## Cer 17:0;O/24:1

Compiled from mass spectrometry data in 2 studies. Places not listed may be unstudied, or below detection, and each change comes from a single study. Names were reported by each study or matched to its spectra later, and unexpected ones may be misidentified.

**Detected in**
skeletal muscle (Danio rerio) [1 study]
bone marrow-derived macrophages (Mus musculus) [1 study]

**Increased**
bone marrow-derived macrophages from mice; LPS plus IFNγ vs untreated: 2.8x (n=4)